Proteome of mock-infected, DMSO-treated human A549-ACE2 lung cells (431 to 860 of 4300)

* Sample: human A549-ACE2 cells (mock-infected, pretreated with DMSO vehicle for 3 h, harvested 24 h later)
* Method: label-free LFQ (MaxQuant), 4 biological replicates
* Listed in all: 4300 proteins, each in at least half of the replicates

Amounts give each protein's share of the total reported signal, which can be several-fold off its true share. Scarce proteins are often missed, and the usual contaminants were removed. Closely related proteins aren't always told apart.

| Gene | Abundance (%) | Detected in |
| --- | --- | --- |
| OLA1 | 0.037 | 4/4 |
| GMPS | 0.037 | 4/4 |
| SRRM2 | 0.036 | 4/4 |
| TCOF1 | 0.036 | 4/4 |
| TPR | 0.036 | 4/4 |
| PSMB1 | 0.036 | 4/4 |
| CD44 | 0.036 | 4/4 |
| PSME1 | 0.036 | 4/4 |
| STOML2 | 0.036 | 4/4 |
| PSMA2 | 0.036 | 4/4 |
| EIF2S3/EIF2S3B | 0.036 | 4/4 |
| RSL1D1 | 0.036 | 4/4 |
| ACADVL | 0.035 | 4/4 |
| SF3B3 | 0.035 | 4/4 |
| TNS3 | 0.035 | 4/4 |
| PSMC4 | 0.035 | 4/4 |
| HMGB1/HMGB1P1 | 0.035 | 4/4 |
| DST | 0.035 | 4/4 |
| TPD52L2 | 0.035 | 4/4 |
| EIF3F | 0.035 | 4/4 |
| GSPT1 | 0.035 | 4/4 |
| MYO1C | 0.035 | 4/4 |
| GLUD1 | 0.035 | 4/4 |
| AKR1A1 | 0.035 | 4/4 |
| KPNA2 | 0.035 | 4/4 |
| CAPNS1 | 0.034 | 4/4 |
| HMGCS1 | 0.034 | 4/4 |
| CAPRIN1 | 0.034 | 4/4 |
| STRAP | 0.034 | 4/4 |
| MCM7 | 0.034 | 4/4 |
| RPL19 | 0.034 | 4/4 |
| CAVIN1 | 0.034 | 4/4 |
| EIF2S1 | 0.034 | 4/4 |
| ANP32A | 0.034 | 4/4 |
| FDPS | 0.034 | 4/4 |
| PFAS | 0.034 | 4/4 |
| NASP | 0.034 | 4/4 |
| EIF3C/EIF3CL | 0.033 | 4/4 |
| RPL36 | 0.033 | 4/4 |
| ACO2 | 0.033 | 4/4 |
| SF3A1 | 0.033 | 4/4 |
| NAP1L1 | 0.033 | 4/4 |
| RDX | 0.033 | 4/4 |
| ALDH7A1 | 0.033 | 4/4 |
| PRPF8 | 0.033 | 4/4 |
| SRSF6 | 0.033 | 4/4 |
| DPP3 | 0.032 | 4/4 |
| CRIP1 | 0.032 | 4/4 |
| CAPZA1 | 0.032 | 4/4 |
| NAP1L4 | 0.032 | 4/4 |
| SF3B2 | 0.032 | 4/4 |
| DDB1 | 0.032 | 4/4 |
| ANXA3 | 0.032 | 4/4 |
| COX5A | 0.032 | 4/4 |
| COPB1 | 0.032 | 4/4 |
| EIF3B | 0.032 | 4/4 |
| DHX15 | 0.032 | 4/4 |
| ANXA11 | 0.032 | 4/4 |
| HMGB3 | 0.032 | 4/4 |
| BLVRA | 0.032 | 4/4 |
| PRPF19 | 0.032 | 4/4 |
| PSMB4 | 0.032 | 4/4 |
| SLC7A5 | 0.032 | 4/4 |
| DSG2 | 0.031 | 4/4 |
| NNMT | 0.031 | 4/4 |
| CORO1C | 0.031 | 4/4 |
| PSMA4 | 0.031 | 4/4 |
| ACO1 | 0.031 | 4/4 |
| RPL29 | 0.031 | 4/4 |
| PSMC1 | 0.031 | 4/4 |
| ERP29 | 0.031 | 4/4 |
| RPL35 | 0.031 | 4/4 |
| SNRPD2 | 0.031 | 4/4 |
| ACTR3 | 0.031 | 4/4 |
| BCAP31 | 0.031 | 4/4 |
| CCAR2 | 0.031 | 4/4 |
| RPS15 | 0.031 | 4/4 |
| PDLIM5 | 0.031 | 4/4 |
| DNAJA2 | 0.031 | 4/4 |
| U2AF2 | 0.031 | 4/4 |
| ELAVL1 | 0.031 | 4/4 |
| GLRX3 | 0.031 | 4/4 |
| SPR | 0.031 | 4/4 |
| HYOU1 | 0.031 | 4/4 |
| CKAP5 | 0.031 | 4/4 |
| RAB5C | 0.03 | 4/4 |
| MAT2A | 0.03 | 4/4 |
| NOP2 | 0.03 | 4/4 |
| SQOR | 0.03 | 4/4 |
| NARS1 | 0.03 | 4/4 |
| PSMB6 | 0.03 | 4/4 |
| ALCAM | 0.03 | 4/4 |
| TUBB3 | 0.03 | 4/4 |
| VAT1 | 0.03 | 4/4 |
| MARS1 | 0.03 | 4/4 |
| RBM14 | 0.03 | 4/4 |
| TAF15 | 0.029 | 4/4 |
| HNRNPUL2 | 0.029 | 4/4 |
| SRSF2 | 0.029 | 4/4 |
| CSDE1 | 0.029 | 4/4 |
| SNRNP200 | 0.029 | 4/4 |
| RPL28 | 0.029 | 4/4 |
| HMGN2 | 0.029 | 4/4 |
| SNRPA | 0.029 | 4/4 |
| BZW1 | 0.029 | 4/4 |
| LGALS3 | 0.029 | 4/4 |
| ST13/ST13P5 | 0.029 | 4/4 |
| LMNB2 | 0.029 | 4/4 |
| APRT | 0.029 | 4/4 |
| SSRP1 | 0.029 | 4/4 |
| MACF1 | 0.029 | 4/4 |
| IDH3A | 0.029 | 4/4 |
| RPS26/RPS26P11 | 0.029 | 4/4 |
| CALU | 0.029 | 4/4 |
| USP14 | 0.029 | 4/4 |
| H1-3 | 0.028 | 4/4 |
| CNDP2 | 0.028 | 4/4 |
| PGM1 | 0.028 | 4/4 |
| YWHAH | 0.028 | 4/4 |
| ACSL3 | 0.028 | 4/4 |
| ATP5PD | 0.028 | 4/4 |
| UBE2V1 | 0.028 | 4/4 |
| COPG1 | 0.028 | 4/4 |
| TPD52 | 0.028 | 4/4 |
| FABP5 | 0.028 | 4/4 |
| TXNL1 | 0.028 | 4/4 |
| PRDX4 | 0.028 | 4/4 |
| COX4I1 | 0.028 | 4/4 |
| XPO1 | 0.027 | 4/4 |
| PDXK | 0.027 | 4/4 |
| ARCN1 | 0.027 | 4/4 |
| SRSF1 | 0.027 | 4/4 |
| XRN2 | 0.027 | 4/4 |
| TCEA1 | 0.027 | 4/4 |
| RTCB | 0.027 | 4/4 |
| JUP | 0.027 | 4/4 |
| ALDH18A1 | 0.027 | 4/4 |
| SLC12A2 | 0.027 | 4/4 |
| KIFC1 | 0.027 | 4/4 |
| GTF2I | 0.027 | 4/4 |
| GART | 0.027 | 4/4 |
| CNTN1 | 0.026 | 4/4 |
| SLK | 0.026 | 4/4 |
| ACTR1A | 0.026 | 4/4 |
| RPS24 | 0.026 | 4/4 |
| PDHB | 0.026 | 4/4 |
| MACROH2A1 | 0.026 | 4/4 |
| SMC1A | 0.026 | 4/4 |
| PALLD | 0.026 | 4/4 |
| SDCBP | 0.026 | 4/4 |
| TPT1 | 0.026 | 4/4 |
| APMAP | 0.026 | 4/4 |
| NOLC1 | 0.026 | 4/4 |
| SUMO2/SUMO4 | 0.026 | 4/4 |
| CDC42 | 0.026 | 4/4 |
| LAP3 | 0.026 | 4/4 |
| EIF2S2 | 0.026 | 4/4 |
| HARS1 | 0.026 | 4/4 |
| PSMD4 | 0.026 | 4/4 |
| CPLX2 | 0.026 | 4/4 |
| SERPINH1 | 0.026 | 4/4 |
| PSMD13 | 0.026 | 4/4 |
| RPL13A | 0.026 | 4/4 |
| SMC4 | 0.026 | 4/4 |
| RPL10 | 0.026 | 4/4 |
| BAZ1A | 0.025 | 3/4 |
| DDX46 | 0.025 | 4/4 |
| ADAR | 0.025 | 4/4 |
| UBA2 | 0.025 | 4/4 |
| QARS1 | 0.025 | 4/4 |
| SAE1 | 0.025 | 4/4 |
| DLD | 0.025 | 4/4 |
| UQCRFS1/UQCRFS1P1 | 0.025 | 4/4 |
| IPO7 | 0.025 | 4/4 |
| ATXN2L | 0.025 | 4/4 |
| EIF5 | 0.025 | 4/4 |
| GFPT1 | 0.025 | 4/4 |
| JPT1 | 0.025 | 4/4 |
| IARS2 | 0.025 | 4/4 |
| CTNND1 | 0.025 | 4/4 |
| MCM4 | 0.025 | 4/4 |
| EHD1 | 0.025 | 4/4 |
| ZC3HAV1 | 0.025 | 4/4 |
| RALY | 0.025 | 4/4 |
| BTF3 | 0.025 | 4/4 |
| GSS | 0.025 | 4/4 |
| ATP6V1A | 0.025 | 4/4 |
| OGDH | 0.025 | 4/4 |
| NDUFS1 | 0.024 | 4/4 |
| MYL12A | 0.024 | 4/4 |
| NSUN2 | 0.024 | 4/4 |
| SLC25A6 | 0.024 | 4/4 |
| BUB3 | 0.024 | 4/4 |
| IGF2BP1 | 0.024 | 4/4 |
| SLC1A5 | 0.024 | 4/4 |
| SRP14 | 0.024 | 4/4 |
| SHTN1 | 0.024 | 4/4 |
| UBR4 | 0.024 | 4/4 |
| PPM1G | 0.024 | 4/4 |
| LMO7 | 0.024 | 4/4 |
| RANGAP1 | 0.024 | 4/4 |
| HNRNPA3 | 0.024 | 4/4 |
| CPNE3 | 0.024 | 4/4 |
| EIF3L | 0.024 | 4/4 |
| RPN2 | 0.024 | 4/4 |
| YBX3 | 0.024 | 4/4 |
| CYRIB | 0.024 | 4/4 |
| GCLC | 0.024 | 4/4 |
| HCFC1 | 0.024 | 4/4 |
| DNM1L | 0.024 | 4/4 |
| EFHD2 | 0.024 | 4/4 |
| CDK1 | 0.024 | 4/4 |
| LETM1 | 0.024 | 4/4 |
| ETF1 | 0.024 | 4/4 |
| SLC2A1 | 0.023 | 4/4 |
| RPL32 | 0.023 | 4/4 |
| GCLM | 0.023 | 4/4 |
| NIBAN2 | 0.023 | 4/4 |
| NUTF2 | 0.023 | 4/4 |
| PDHA1 | 0.023 | 4/4 |
| EFTUD2 | 0.023 | 4/4 |
| LONP1 | 0.023 | 4/4 |
| EPB41L1 | 0.023 | 4/4 |
| PUF60 | 0.023 | 4/4 |
| TOMM70 | 0.023 | 4/4 |
| STAT1 | 0.023 | 4/4 |
| GNG12 | 0.023 | 4/4 |
| MSH6 | 0.023 | 4/4 |
| PSME2 | 0.023 | 4/4 |
| ALDH9A1 | 0.023 | 4/4 |
| PTGR1 | 0.023 | 4/4 |
| EIF4G2 | 0.023 | 4/4 |
| TMED10 | 0.023 | 4/4 |
| PEPD | 0.023 | 4/4 |
| ALDH2 | 0.023 | 4/4 |
| VAPA | 0.023 | 4/4 |
| PSMD3 | 0.022 | 4/4 |
| SMC2 | 0.022 | 4/4 |
| PCBD1 | 0.022 | 4/4 |
| ABCE1 | 0.022 | 4/4 |
| UBE2N/UBE2NL | 0.022 | 4/4 |
| FUS | 0.022 | 4/4 |
| DUT | 0.022 | 4/4 |
| ADSS2 | 0.022 | 4/4 |
| RPL34 | 0.022 | 4/4 |
| ERH | 0.022 | 4/4 |
| ASNS | 0.022 | 4/4 |
| NAA15 | 0.022 | 4/4 |
| PPP2CA | 0.022 | 4/4 |
| CARS1 | 0.022 | 4/4 |
| JPT2 | 0.022 | 4/4 |
| TFG | 0.022 | 4/4 |
| ARFGAP1 | 0.022 | 4/4 |
| RPL27A | 0.022 | 4/4 |
| RPL35A | 0.022 | 4/4 |
| NLN | 0.022 | 4/4 |
| SNRPA1 | 0.022 | 4/4 |
| SRP68 | 0.022 | 4/4 |
| BAG3 | 0.022 | 4/4 |
| HNRNPAB | 0.022 | 4/4 |
| PPP1CA | 0.022 | 4/4 |
| EIF5B | 0.022 | 4/4 |
| PON2 | 0.022 | 4/4 |
| LARP1 | 0.022 | 4/4 |
| LRRFIP1 | 0.021 | 4/4 |
| RPL38 | 0.021 | 4/4 |
| MCM2 | 0.021 | 4/4 |
| HSPA2 | 0.021 | 4/4 |
| STMN1 | 0.021 | 4/4 |
| ATL3 | 0.021 | 4/4 |
| EIF3G | 0.021 | 4/4 |
| CCAR1 | 0.021 | 4/4 |
| DDT/DDTL | 0.021 | 4/4 |
| TOP1 | 0.021 | 4/4 |
| ACAT2 | 0.021 | 4/4 |
| IMUP | 0.021 | 4/4 |
| ALDH3A2 | 0.021 | 4/4 |
| NIT2 | 0.021 | 4/4 |
| ACAA2 | 0.021 | 4/4 |
| PDCD5 | 0.021 | 4/4 |
| RAP1B/RAP1BL | 0.021 | 4/4 |
| SNRPB/SNRPN | 0.021 | 4/4 |
| UBAP2L | 0.021 | 4/4 |
| AKAP12 | 0.021 | 4/4 |
| CHMP4B | 0.021 | 4/4 |
| PFN2 | 0.021 | 4/4 |
| ME1 | 0.021 | 4/4 |
| EIF3E | 0.021 | 4/4 |
| SRRT | 0.021 | 4/4 |
| VARS1 | 0.021 | 4/4 |
| INF2 | 0.021 | 4/4 |
| PDCD11 | 0.021 | 4/4 |
| NUP93 | 0.021 | 4/4 |
| EGFR | 0.021 | 4/4 |
| ACACA | 0.021 | 4/4 |
| GLS | 0.021 | 4/4 |
| EIF1/EIF1B | 0.021 | 4/4 |
| TOP2B | 0.021 | 4/4 |
| EEA1 | 0.021 | 4/4 |
| THRAP3 | 0.021 | 4/4 |
| PRRC2C | 0.02 | 4/4 |
| ATP5F1C | 0.02 | 4/4 |
| BZW2 | 0.02 | 4/4 |
| TBCB | 0.02 | 4/4 |
| DLAT | 0.02 | 4/4 |
| ESD | 0.02 | 4/4 |
| PREP | 0.02 | 4/4 |
| MT-CO2 | 0.02 | 4/4 |
| TTN | 0.02 | 4/4 |
| SULT1A4/SULT1A3 | 0.02 | 4/4 |
| PSMD8 | 0.02 | 4/4 |
| CYB5B | 0.02 | 4/4 |
| HPRT1 | 0.02 | 4/4 |
| DCTN1 | 0.02 | 4/4 |
| MTDH | 0.02 | 4/4 |
| SLC25A13 | 0.02 | 4/4 |
| PGRMC1 | 0.02 | 4/4 |
| SCP2 | 0.02 | 4/4 |
| DECR1 | 0.02 | 4/4 |
| ATP5PO | 0.02 | 4/4 |
| DDX6 | 0.02 | 4/4 |
| MCM5 | 0.02 | 4/4 |
| CROCC | 0.02 | 4/4 |
| ACOT1/ACOT2 | 0.02 | 4/4 |
| FDFT1 | 0.02 | 4/4 |
| SARNP | 0.02 | 4/4 |
| ABCC1 | 0.02 | 4/4 |
| ATP2B1 | 0.02 | 4/4 |
| RCN1 | 0.02 | 4/4 |
| SEPTIN7 | 0.02 | 4/4 |
| SSBP1 | 0.02 | 4/4 |
| GRHPR | 0.02 | 4/4 |
| AK2 | 0.02 | 4/4 |
| MYO1B | 0.02 | 4/4 |
| PSMB7 | 0.02 | 4/4 |
| SRI | 0.019 | 4/4 |
| PYGL | 0.019 | 4/4 |
| TMX1 | 0.019 | 4/4 |
| RPL18A | 0.019 | 4/4 |
| EIF3D | 0.019 | 4/4 |
| DDOST | 0.019 | 4/4 |
| MGST1 | 0.019 | 3/4 |
| OTUB1 | 0.019 | 4/4 |
| SNRNP70 | 0.019 | 4/4 |
| RAB2A | 0.019 | 4/4 |
| NUDT21 | 0.019 | 4/4 |
| UFM1 | 0.019 | 4/4 |
| ATP5MG | 0.019 | 4/4 |
| PSMD14 | 0.019 | 4/4 |
| AFG3L2 | 0.019 | 4/4 |
| SRSF7 | 0.019 | 4/4 |
| CAV1 | 0.019 | 4/4 |
| TRIM25 | 0.019 | 4/4 |
| PSMB2 | 0.019 | 4/4 |
| RCC1 | 0.019 | 4/4 |
| FEN1 | 0.019 | 4/4 |
| LMAN2 | 0.019 | 4/4 |
| TXNDC5 | 0.019 | 4/4 |
| ATP6V1B2 | 0.019 | 4/4 |
| SFXN1 | 0.019 | 4/4 |
| RPS6KA3 | 0.019 | 4/4 |
| HNRNPUL1 | 0.019 | 4/4 |
| EHD2 | 0.019 | 4/4 |
| RAB14 | 0.019 | 4/4 |
| PABPC4 | 0.019 | 4/4 |
| DYNC1I2 | 0.019 | 4/4 |
| FKBP1A | 0.019 | 4/4 |
| CLIP1 | 0.019 | 4/4 |
| RAB6A | 0.018 | 4/4 |
| TNKS1BP1 | 0.018 | 4/4 |
| BCLAF1 | 0.018 | 4/4 |
| MRPL12 | 0.018 | 4/4 |
| IDE | 0.018 | 4/4 |
| PSMD6 | 0.018 | 4/4 |
| EIF3H | 0.018 | 4/4 |
| RPL27 | 0.018 | 4/4 |
| CTSB | 0.018 | 4/4 |
| SMC3 | 0.018 | 4/4 |
| SPAG9 | 0.018 | 4/4 |
| DARS1 | 0.018 | 4/4 |
| NOP56 | 0.018 | 4/4 |
| SEPTIN2 | 0.018 | 4/4 |
| FAM120A | 0.018 | 4/4 |
| SEC31A | 0.018 | 4/4 |
| MISP | 0.018 | 4/4 |
| RBM39 | 0.018 | 4/4 |
| DYNC1LI1 | 0.018 | 4/4 |
| EIF3I | 0.018 | 4/4 |
| PGLS | 0.018 | 4/4 |
| PSMD12 | 0.018 | 4/4 |
| DEK | 0.018 | 4/4 |
| HM13 | 0.018 | 4/4 |
| ARHGAP1 | 0.018 | 4/4 |
| NUP214 | 0.018 | 4/4 |
| AIMP1 | 0.018 | 4/4 |
| SRC | 0.018 | 4/4 |
| PSME3 | 0.018 | 4/4 |
| HP1BP3 | 0.018 | 4/4 |
| CHD4 | 0.018 | 4/4 |
| RHOA | 0.018 | 4/4 |
| PHGDH | 0.018 | 4/4 |
| POLR2A | 0.018 | 4/4 |
| COX5B | 0.018 | 4/4 |
| GSN | 0.018 | 4/4 |
| VDAC3 | 0.017 | 4/4 |
| MYBBP1A | 0.017 | 4/4 |
| HPGD | 0.017 | 4/4 |
| HTATIP2 | 0.017 | 4/4 |
| EEF1A2 | 0.017 | 4/4 |
| TP53I3 | 0.017 | 4/4 |
| IDI1 | 0.017 | 4/4 |
| ATP5F1D | 0.017 | 4/4 |
| SAFB | 0.017 | 4/4 |
| SUCLG1 | 0.017 | 4/4 |
| SERPINB6 | 0.017 | 4/4 |
| PSMD7 | 0.017 | 4/4 |
| CORO1B | 0.017 | 4/4 |
| EDF1 | 0.017 | 4/4 |
| TUBA4A | 0.017 | 4/4 |
| MSH2 | 0.017 | 4/4 |
| RAD50 | 0.017 | 4/4 |
| SAR1A | 0.017 | 4/4 |
| CLINT1 | 0.017 | 4/4 |
| CTPS1 | 0.017 | 4/4 |
| ZNF207 | 0.017 | 4/4 |
| PNP | 0.017 | 4/4 |
| PIR | 0.017 | 4/4 |
| UBQLN1 | 0.017 | 4/4 |
| ARPC1B | 0.017 | 4/4 |
| CFL2 | 0.017 | 4/4 |